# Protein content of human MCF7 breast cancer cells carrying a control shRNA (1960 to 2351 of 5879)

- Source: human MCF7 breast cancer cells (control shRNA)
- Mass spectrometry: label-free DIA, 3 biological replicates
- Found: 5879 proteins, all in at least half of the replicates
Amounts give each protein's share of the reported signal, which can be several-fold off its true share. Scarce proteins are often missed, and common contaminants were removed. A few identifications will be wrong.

rank	gene	protein_name	share (ppm)
1960	ABCG2	Broad substrate specificity ATP-binding cassette transporter ABCG2	54
1961	DARS1	Aspartate--tRNA ligase, cytoplasmic	54
1962	EXD2	Exonuclease 3'-5' domain-containing protein 2	54
1963	FAAH	Fatty-acid amide hydrolase 1	54
1964	RIOX1	Ribosomal oxygenase 1	54
1965	PBDC1	Protein PBDC1	54
1966	SUPT6H	Transcription elongation factor SPT6	54
1967	TSPYL5	Testis-specific Y-encoded-like protein 5	54
1968	AURKAIP1	Small ribosomal subunit protein mS38	54
1969	ILF2	Interleukin enhancer-binding factor 2	54
1970	NSUN4	5-cytosine rRNA methyltransferase NSUN4	54
1971	CTNNBL1	Beta-catenin-like protein 1	54
1972	ZNF326	DBIRD complex subunit ZNF326	54
1973	RNMT	mRNA cap guanine-N(7) methyltransferase	54
1974	SLC30A1	Proton-coupled zinc antiporter SLC30A1	54
1975	ITPR3	Inositol 1,4,5-trisphosphate-gated calcium channel ITPR3	54
1976	SURF1	Surfeit locus protein 1	54
1977	HSPA14	Heat shock 70 kDa protein 14	54
1978	COMMD9	COMM domain-containing protein 9	54
1979	RAD18	E3 ubiquitin-protein ligase RAD18	54
1980	INPPL1	Phosphatidylinositol 3,4,5-trisphosphate 5-phosphatase 2	53
1981	ARL6IP1	ADP-ribosylation factor-like protein 6-interacting protein 1	53
1982	CPOX	Oxygen-dependent coproporphyrinogen-III oxidase, mitochondrial	53
1983	AFF4	AF4/FMR2 family member 4	53
1984	UBA6	Ubiquitin-like modifier-activating enzyme 6	53
1985	SRSF4	Serine/arginine-rich splicing factor 4	53
1986	SRP72	Signal recognition particle subunit SRP72	53
1987	TPP2	Tripeptidyl-peptidase 2	53
1988	MARCKSL1	MARCKS-related protein	53
1989	INTS12	Integrator complex subunit 12	53
1990	SEC24A	Protein transport protein Sec24A	53
1991	RDH13	Retinol dehydrogenase 13	53
1992	HEXA	Beta-hexosaminidase subunit alpha	53
1993	RBM34	RNA-binding protein 34	53
1994	SEC23IP	SEC23-interacting protein	53
1995	RBBP6	E3 ubiquitin-protein ligase RBBP6	53
1996	RHOT1	Mitochondrial Rho GTPase 1	53
1997	TFB2M	Dimethyladenosine transferase 2, mitochondrial	53
1998	THYN1	Thymocyte nuclear protein 1	53
1999	TMEM33	Transmembrane protein 33	53
2000	DDAH2	Putative hydrolase DDAH2	53
2001	CZIB	CXXC motif containing zinc binding protein	53
2002	CLIC4	Chloride intracellular channel protein 4	53
2003	WWC3	Protein WWC3	53
2004	KNOP1	Lysine-rich nucleolar protein 1	53
2005	POLD3	DNA polymerase delta subunit 3	53
2006	STXBP3	Syntaxin-binding protein 3	53
2007	XPC	DNA repair protein complementing XP-C cells	53
2008	KIF23	Kinesin-like protein KIF23	53
2009	EIF3K	Eukaryotic translation initiation factor 3 subunit K	53
2010	ANKHD1	Ankyrin repeat and KH domain-containing protein 1	53
2011	FKBP5	Peptidyl-prolyl cis-trans isomerase FKBP5	53
2012	PRP4K	Serine/threonine-protein kinase PRP4 homolog	53
2013	UBE4A	Ubiquitin conjugation factor E4 A	53
2014	WDR5	WD repeat-containing protein 5	52
2015	ESF1	ESF1 homolog	52
2016	COLGALT1	Procollagen galactosyltransferase 1	52
2017	POLR2D	DNA-directed RNA polymerase II subunit RPB4	52
2018	SMARCB1	SWI/SNF-related matrix-associated actin-dependent regulator of chromatin subfamily B member 1	52
2019	TPRN	Taperin	52
2020	UBL4A	Ubiquitin-like protein 4A	52
2021	VPS36	Vacuolar protein-sorting-associated protein 36	52
2022	MRPL30	Large ribosomal subunit protein uL30m	52
2023	ZYX	Zyxin	52
2024	GEMIN5	Gem-associated protein 5	52
2025	CHTOP	Chromatin target of PRMT1 protein	52
2026	NCK2	Cytoplasmic protein NCK2	52
2027	HARS2	Histidine--tRNA ligase, mitochondrial	52
2028	CBS	Cystathionine beta-synthase	52
2029	SULT1A1	Sulfotransferase 1A1	52
2030	LSM14B	Protein LSM14 homolog B	52
2031	WWP2	NEDD4-like E3 ubiquitin-protein ligase WWP2	52
2032	AP3B1	AP-3 complex subunit beta-1	52
2033	TXLNA	Alpha-taxilin	52
2034	S100A16	Protein S100-A16	52
2035	POLR2E	DNA-directed RNA polymerases I, II, and III subunit RPABC1	52
2036	DBI	Acyl-CoA-binding protein	52
2037	ERAL1	GTPase Era, mitochondrial	51
2038	ZC3HAV1	Zinc finger CCCH-type antiviral protein 1	51
2039	RAB25	Ras-related protein Rab-25	51
2040	NELFA	Negative elongation factor A	51
2041	TCEAL5/TCEAL6/TCEAL3	Transcription elongation factor A protein-like 5	51
2042	RBM27	RNA-binding protein 27	51
2043	PSMD13	26S proteasome non-ATPase regulatory subunit 13	51
2044	DNM3	Dynamin-3	51
2045	AP3S1	AP-3 complex subunit sigma-1	51
2046	CAPZA2	F-actin-capping protein subunit alpha-2	51
2047	EHD1	EH domain-containing protein 1	51
2048	SRPRA	Signal recognition particle receptor subunit alpha	51
2049	CLPB	Mitochondrial disaggregase	51
2050	NCOA5	Nuclear receptor coactivator 5	51
2051	FMR1	Fragile X messenger ribonucleoprotein 1	51
2052	WIZ	Protein Wiz	51
2053	SNX5	Sorting nexin-5	51
2054	SAMD1	Sterile alpha motif domain-containing protein 1	51
2055	NADK2	NAD kinase 2, mitochondrial	51
2056	LIN54	Protein lin-54 homolog	51
2057	CHDH	Choline dehydrogenase, mitochondrial	51
2058	PAXX	Protein PAXX	50
2059	DDX56	Probable ATP-dependent RNA helicase DDX56	50
2060	GRIPAP1	GRIP1-associated protein 1	50
2061	KIFC1	Kinesin-like protein KIFC1	50
2062	RDH14	Retinol dehydrogenase 14	50
2063	SUMF2	Inactive C-alpha-formylglycine-generating enzyme 2	50
2064	PCNP	PEST proteolytic signal-containing nuclear protein	50
2065	AGK	Acylglycerol kinase, mitochondrial	50
2066	ZMYND8	MYND-type zinc finger-containing chromatin reader ZMYND8	50
2067	ARMC10	Armadillo repeat-containing protein 10	50
2068	GPR179	Probable G-protein coupled receptor 179	50
2069	POLR1E	DNA-directed RNA polymerase I subunit RPA49	50
2070	RPF1	Ribosome production factor 1	50
2071	SUPT5H	Transcription elongation factor SPT5	50
2072	MRPL47	Large ribosomal subunit protein uL29m	50
2073	LYAR	Cell growth-regulating nucleolar protein	50
2074	NDUFV3	NADH dehydrogenase [ubiquinone] flavoprotein 3, mitochondrial	50
2075	FZD6	Frizzled-6	50
2076	RBM38	RNA-binding protein 38	50
2077	IGSF1	Immunoglobulin superfamily member 1	50
2078	MRPL28	Large ribosomal subunit protein bL28m	50
2079	SNX1	Sorting nexin-1	50
2080	PGM3	Phosphoacetylglucosamine mutase	50
2081	HEXIM1	Protein HEXIM1	50
2082	CCDC51	Mitochondrial potassium channel	50
2083	SDHAF1	Succinate dehydrogenase assembly factor 1, mitochondrial	50
2084	ITFG1	T-cell immunomodulatory protein	50
2085	ABT1	Activator of basal transcription 1	50
2086	SUGP2	SURP and G-patch domain-containing protein 2	50
2087	SLC12A9	Solute carrier family 12 member 9	50
2088	P4HA2	Prolyl 4-hydroxylase subunit alpha-2	50
2089	POLR2L	DNA-directed RNA polymerases I, II, and III subunit RPABC5	50
2090	MED17	Mediator of RNA polymerase II transcription subunit 17	50
2091	PTTG1IP	Pituitary tumor-transforming gene 1 protein-interacting protein	49
2092	ZNF593	Zinc finger protein 593	49
2093	RELA	Transcription factor p65	49
2094	CDK5RAP3	CDK5 regulatory subunit-associated protein 3	49
2095	DAP3	Small ribosomal subunit protein mS29	49
2096	ZNF598	E3 ubiquitin-protein ligase ZNF598	49
2097	MMTAG2	Multiple myeloma tumor-associated protein 2	49
2098	BYSL	Bystin	49
2099	ALDH9A1	4-trimethylaminobutyraldehyde dehydrogenase	49
2100	CBX8	Chromobox protein homolog 8	49
2101	TMF1	TATA element modulatory factor	49
2102	BAZ2B	Bromodomain adjacent to zinc finger domain protein 2B	49
2103	LIN7A	Protein lin-7 homolog A	49
2104	SLC39A6	Zinc transporter ZIP6	49
2105	RNASEH2C	Ribonuclease H2 subunit C	49
2106	STAM	Signal transducing adapter molecule 1	49
2107	PSAP	Prosaposin	49
2108	CRTAP	Cartilage-associated protein	49
2109	SDHAF2	Succinate dehydrogenase assembly factor 2, mitochondrial	49
2110	EIF1AD	Probable RNA-binding protein EIF1AD	49
2111	ARHGEF7	Rho guanine nucleotide exchange factor 7	48
2112	TCEA1	Transcription elongation factor A protein 1	48
2113	PNO1	RNA-binding protein PNO1	48
2114	DIABLO	Diablo IAP-binding mitochondrial protein	48
2115	DNAJC13	DnaJ homolog subfamily C member 13	48
2116	MACF1	Microtubule-actin cross-linking factor 1, isoforms 1/2/3/4/5	48
2117	PAIP1	Polyadenylate-binding protein-interacting protein 1	48
2118	PDCD6	Programmed cell death protein 6	48
2119	TSR1	Pre-rRNA-processing protein TSR1 homolog	48
2120	MAGT1	Dolichyl-diphosphooligosaccharide--protein glycosyltransferase subunit MAGT1	48
2121	ANXA6	Annexin A6	48
2122	ZNF595	Zinc finger protein 595	48
2123	CMAS	N-acylneuraminate cytidylyltransferase	48
2124	DSC2	Desmocollin-2	48
2125	SUPV3L1	ATP-dependent RNA helicase SUPV3L1, mitochondrial	48
2126	PRMT6	Protein arginine N-methyltransferase 6	48
2127	TSPYL1	Testis-specific Y-encoded-like protein 1	48
2128	YES1	Tyrosine-protein kinase Yes	48
2129	F11R	Junctional adhesion molecule A	48
2130	YARS2	Tyrosine--tRNA ligase, mitochondrial	48
2131	TRIP6	Thyroid receptor-interacting protein 6	48
2132	CERS1	Ceramide synthase 1	48
2133	PTRH1	Peptidyl-tRNA hydrolase	48
2134	BCKDHA	2-oxoisovalerate dehydrogenase subunit alpha, mitochondrial	48
2135	UBR5	E3 ubiquitin-protein ligase UBR5	48
2136	AFDN	Afadin	48
2137	PDLIM5	PDZ and LIM domain protein 5	48
2138	PSMD2	26S proteasome non-ATPase regulatory subunit 2	48
2139	LSM1	U6 snRNA-associated Sm-like protein LSm1	48
2140	MVD	Diphosphomevalonate decarboxylase	47
2141	UBQLN4	Ubiquilin-4	47
2142	PLGRKT	Plasminogen receptor (KT)	47
2143	NUP133	Nuclear pore complex protein Nup133	47
2144	UTP23	rRNA-processing protein UTP23 homolog	47
2145	CRK	Adapter molecule crk	47
2146	ACAA1	3-ketoacyl-CoA thiolase, peroxisomal	47
2147	SH3BGRL	Adapter SH3BGRL	47
2148	CEBPZ	CCAAT/enhancer-binding protein zeta	47
2149	DICER1	Endoribonuclease Dicer	47
2150	DNAJB6	DnaJ homolog subfamily B member 6	47
2151	PELP1	Proline-, glutamic acid- and leucine-rich protein 1	47
2152	PAPOLA	Poly(A) polymerase alpha	47
2153	TMTC3	Protein O-mannosyl-transferase TMTC3	47
2154	DHX36	ATP-dependent DNA/RNA helicase DHX36	47
2155	GNAI2	Guanine nucleotide-binding protein G(i) subunit alpha-2	47
2156	PRPS2	Ribose-phosphate pyrophosphokinase 2	47
2157	IWS1	Protein IWS1 homolog	47
2158	DNAJB12	DnaJ homolog subfamily B member 12	47
2159	MRPL3	Large ribosomal subunit protein uL3m	47
2160	HID1	Protein HID1	47
2161	NOB1	RNA-binding protein NOB1	47
2162	ABHD12	Lysophosphatidylserine lipase ABHD12	47
2163	LAMTOR5	Ragulator complex protein LAMTOR5	47
2164	ARID1A	AT-rich interactive domain-containing protein 1A	47
2165	NUDCD1	NudC domain-containing protein 1	46
2166	AKR7A2	Aflatoxin B1 aldehyde reductase member 2	46
2167	APEH	Acylamino-acid-releasing enzyme	46
2168	NMD3	60S ribosomal export protein NMD3	46
2169	CYB5R3	NADH-cytochrome b5 reductase 3	46
2170	CBX4	E3 SUMO-protein ligase CBX4	46
2171	EPB41L1	Band 4.1-like protein 1	46
2172	RO60	RNA-binding protein RO60	46
2173	SMC4	Structural maintenance of chromosomes protein 4	46
2174	UBXN1	UBX domain-containing protein 1	46
2175	NUDT19	Acyl-coenzyme A diphosphatase NUDT19	46
2176	GRWD1	Glutamate-rich WD repeat-containing protein 1	46
2177	RRM1	Ribonucleoside-diphosphate reductase large subunit	46
2178	GALK1	Galactokinase	46
2179	CISD3	CDGSH iron-sulfur domain-containing protein 3, mitochondrial	46
2180	STX16	Syntaxin-16	46
2181	RIF1	Telomere-associated protein RIF1	46
2182	SMARCE1	SWI/SNF-related matrix-associated actin-dependent regulator of chromatin subfamily E member 1	46
2183	ASAH1	Acid ceramidase	46
2184	CROT	Peroxisomal carnitine O-octanoyltransferase	46
2185	DPP3	Dipeptidyl peptidase 3	46
2186	CTSA	Lysosomal protective protein	45
2187	MAVS	Mitochondrial antiviral-signaling protein	45
2188	WASH3P/WASH2P	Putative WAS protein family homolog 3	45
2189	FDFT1	Squalene synthase	45
2190	SLC7A5	Large neutral amino acids transporter small subunit 1	45
2191	WDR36	WD repeat-containing protein 36	45
2192	ERGIC1	Endoplasmic reticulum-Golgi intermediate compartment protein 1	45
2193	PPP4R2	Serine/threonine-protein phosphatase 4 regulatory subunit 2	45
2194	COPS3	COP9 signalosome complex subunit 3	45
2195	MDC1	Mediator of DNA damage checkpoint protein 1	45
2196	TOX4	TOX high mobility group box family member 4	45
2197	COPE	Coatomer subunit epsilon	45
2198	BPTF	Nucleosome-remodeling factor subunit BPTF	45
2199	THNSL1	Threonine synthase-like 1	45
2200	ADI1	Acireductone dioxygenase	45
2201	ETFDH	Electron transfer flavoprotein-ubiquinone oxidoreductase, mitochondrial	45
2202	CGGBP1	CGG triplet repeat-binding protein 1	45
2203	NDUFS8	NADH dehydrogenase [ubiquinone] iron-sulfur protein 8, mitochondrial	45
2204	OSBP	Oxysterol-binding protein 1	45
2205	UNC119B	Protein unc-119 homolog B	45
2206	ABCC1	Multidrug resistance-associated protein 1	45
2207	IMPDH1	Inosine-5'-monophosphate dehydrogenase 1	45
2208	PHAX	Phosphorylated adapter RNA export protein	45
2209	LEMD3	Inner nuclear membrane protein Man1	45
2210	GNB1	Guanine nucleotide-binding protein G(I)/G(S)/G(T) subunit beta-1	45
2211	CIT	Citron Rho-interacting kinase	45
2212	RBM15B	Putative RNA-binding protein 15B	45
2213	FCF1	rRNA-processing protein FCF1 homolog	45
2214	EXOC3	Exocyst complex component 3	45
2215	NCBP3	Nuclear cap-binding protein subunit 3	45
2216	ORC2	Origin recognition complex subunit 2	45
2217	NLN	Neurolysin, mitochondrial	45
2218	C8orf82	UPF0598 protein C8orf82	45
2219	TXNDC9	Thioredoxin domain-containing protein 9	45
2220	KIF2C	Kinesin-like protein KIF2C	45
2221	GCC2	GRIP and coiled-coil domain-containing protein 2	45
2222	UBE2G2	Ubiquitin-conjugating enzyme E2 G2	45
2223	PRR12	Proline-rich protein 12	45
2224	AGFG1	Arf-GAP domain and FG repeat-containing protein 1	45
2225	MAT2A	S-adenosylmethionine synthase isoform type-2	45
2226	GPATCH4	G patch domain-containing protein 4	45
2227	EIF3J	Eukaryotic translation initiation factor 3 subunit J	45
2228	CTSL	Procathepsin L	45
2229	MAPK13	Mitogen-activated protein kinase 13	44
2230	FLAD1	FAD synthase	44
2231	STX12	Syntaxin-12	44
2232	TRIM24	Transcription intermediary factor 1-alpha	44
2233	MCTS1	Malignant T-cell-amplified sequence 1	44
2234	PLCB3	1-phosphatidylinositol 4,5-bisphosphate phosphodiesterase beta-3	44
2235	SRBD1	S1 RNA-binding domain-containing protein 1	44
2236	CHD1	Chromodomain-helicase-DNA-binding protein 1	44
2237	SF3A2	Splicing factor 3A subunit 2	44
2238	CD151	CD151 antigen	44
2239	CWC27	Spliceosome-associated protein CWC27 homolog	44
2240	NRF1	Nuclear respiratory factor 1	44
2241	REPS1	RalBP1-associated Eps domain-containing protein 1	44
2242	SEPTIN7	Septin-7	44
2243	TEX264	Testis-expressed protein 264	44
2244	MYO5C	Unconventional myosin-Vc	44
2245	COG6	Conserved oligomeric Golgi complex subunit 6	44
2246	CNP	2',3'-cyclic-nucleotide 3'-phosphodiesterase	44
2247	OTUD6B	Deubiquitinase OTUD6B	44
2248	THAP11	THAP domain-containing protein 11	44
2249	MRPL44	Large ribosomal subunit protein mL44	44
2250	S100A6	Protein S100-A6	44
2251	EMC6	ER membrane protein complex subunit 6	44
2252	AGA	N(4)-(beta-N-acetylglucosaminyl)-L-asparaginase	44
2253	PLEKHG3	Pleckstrin homology domain-containing family G member 3	44
2254	SEC13	Protein SEC13 homolog	44
2255	ATOX1	Copper transport protein ATOX1	44
2256	GRK2	Beta-adrenergic receptor kinase 1	44
2257	RABL6	Rab-like protein 6	44
2258	H1-4	Histone H1.4	44
2259	KIF4A	Chromosome-associated kinesin KIF4A	44
2260	ATP5PF	ATP synthase peripheral stalk subunit F6, mitochondrial	44
2261	NOPCHAP1	NOP protein chaperone 1	44
2262	RBM5	RNA-binding protein 5	44
2263	RAB35	Ras-related protein Rab-35	44
2264	MLYCD	Malonyl-CoA decarboxylase, mitochondrial	44
2265	PIP4K2C	Phosphatidylinositol 5-phosphate 4-kinase type-2 gamma	43
2266	LIG3	DNA ligase 3	43
2267	PSMG2	Proteasome assembly chaperone 2	43
2268	TIMM29	Mitochondrial import inner membrane translocase subunit Tim29	43
2269	GNL1	Guanine nucleotide-binding protein-like 1	43
2270	HDGFL2	Hepatoma-derived growth factor-related protein 2	43
2271	ENY2	Transcription and mRNA export factor ENY2	43
2272	CCDC22	Coiled-coil domain-containing protein 22	43
2273	DCTPP1	dCTP pyrophosphatase 1	43
2274	GNAQ	Guanine nucleotide-binding protein G(q) subunit alpha	43
2275	MAIP1	m-AAA protease-interacting protein 1, mitochondrial	43
2276	GUK1	Guanylate kinase	43
2277	EPB41L2	Band 4.1-like protein 2	43
2278	ASMTL	Probable bifunctional dTTP/UTP pyrophosphatase/methyltransferase protein	43
2279	GUSB	Beta-glucuronidase	43
2280	SUZ12	Polycomb protein SUZ12	43
2281	PTDSS2	Phosphatidylserine synthase 2	43
2282	TIMM8A	Mitochondrial import inner membrane translocase subunit Tim8 A	43
2283	ATF1	Cyclic AMP-dependent transcription factor ATF-1	43
2284	MTHFS	5-formyltetrahydrofolate cyclo-ligase	43
2285	PDCL3	Phosducin-like protein 3	43
2286	SYMPK	Symplekin	43
2287	RILPL1	RILP-like protein 1	43
2288	PPP5C	Serine/threonine-protein phosphatase 5	43
2289	UGP2	UTP--glucose-1-phosphate uridylyltransferase	43
2290	ANAPC7	Anaphase-promoting complex subunit 7	43
2291	FRK	Tyrosine-protein kinase FRK	43
2292	PMVK	Phosphomevalonate kinase	43
2293	GOPC	Golgi-associated PDZ and coiled-coil motif-containing protein	43
2294	PSMB5	Proteasome subunit beta type-5	43
2295	GCDH	Glutaryl-CoA dehydrogenase, mitochondrial	43
2296	REXO4	RNA exonuclease 4	43
2297	MRPS25	Small ribosomal subunit protein mS25	43
2298	CBLL1	E3 ubiquitin-protein ligase Hakai	43
2299	FERMT2	Fermitin family homolog 2	43
2300	CREG1	Protein CREG1	43
2301	PCYOX1	Prenylcysteine oxidase 1	43
2302	RAB14	Ras-related protein Rab-14	43
2303	FASTKD5	FAST kinase domain-containing protein 5, mitochondrial	43
2304	HNRNPLL	Heterogeneous nuclear ribonucleoprotein L-like	43
2305	UBE2V1	Ubiquitin-conjugating enzyme E2 variant 1	43
2306	WDR37	WD repeat-containing protein 37	43
2307	GTF2H1	General transcription factor IIH subunit 1	43
2308	PHIP	PH-interacting protein	43
2309	NAPG	Gamma-soluble NSF attachment protein	43
2310	GADD45GIP1	Large ribosomal subunit protein mL64	42
2311	LTA4H	Leukotriene A-4 hydrolase	42
2312	HK2	Hexokinase-2	42
2313	MED13	Mediator of RNA polymerase II transcription subunit 13	42
2314	KIFBP	KIF-binding protein	42
2315	SNAP23	Synaptosomal-associated protein 23	42
2316	CMSS1	Protein CMSS1	42
2317	ADAM10	Disintegrin and metalloproteinase domain-containing protein 10	42
2318	RNASET2	Ribonuclease T2	42
2319	COG1	Conserved oligomeric Golgi complex subunit 1	42
2320	NTPCR	Cancer-related nucleoside-triphosphatase	42
2321	GATC	Glutamyl-tRNA(Gln) amidotransferase subunit C, mitochondrial	42
2322	ZFR	Zinc finger RNA-binding protein	42
2323	MICU1	Calcium uptake protein 1, mitochondrial	42
2324	SCAMP3	Secretory carrier-associated membrane protein 3	42
2325	PTPN11	Tyrosine-protein phosphatase non-receptor type 11	42
2326	PITPNB	Phosphatidylinositol transfer protein beta isoform	42
2327	PIH1D1	PIH1 domain-containing protein 1	42
2328	TP53BP2	Apoptosis-stimulating of p53 protein 2	42
2329	GPKOW	G-patch domain and KOW motifs-containing protein	42
2330	TFIP11	Tuftelin-interacting protein 11	42
2331	MRPL37	Large ribosomal subunit protein mL37	42
2332	HS2ST1	Heparan sulfate 2-O-sulfotransferase 1	42
2333	ACOT7	Cytosolic acyl coenzyme A thioester hydrolase	42
2334	SPG21	Maspardin	42
2335	PLPBP	Pyridoxal phosphate homeostasis protein	42
2336	MAN2A1	Alpha-mannosidase 2	42
2337	TRAFD1	TRAF-type zinc finger domain-containing protein 1	42
2338	CC2D1A	Coiled-coil and C2 domain-containing protein 1A	42
2339	VPS33B	Vacuolar protein sorting-associated protein 33B	42
2340	CSTF1	Cleavage stimulation factor subunit 1	42
2341	SLC35A4	SLC35A4 upstream open reading frame protein	42
2342	AASDHPPT	L-aminoadipate-semialdehyde dehydrogenase-phosphopantetheinyl transferase	42
2343	CIRBP	Cold-inducible RNA-binding protein	42
2344	SORD	Sorbitol dehydrogenase	42
2345	PRPF38B	Pre-mRNA-splicing factor 38B	42
2346	PPM1B	Protein phosphatase 1B	42
2347	OXSR1	Serine/threonine-protein kinase OSR1	42
2348	WDR46	WD repeat-containing protein 46	42
2349	LYSMD2	LysM and putative peptidoglycan-binding domain-containing protein 2	42
2350	DHX37	Probable ATP-dependent RNA helicase DHX37	42
2351	NOL10	Nucleolar protein 10	42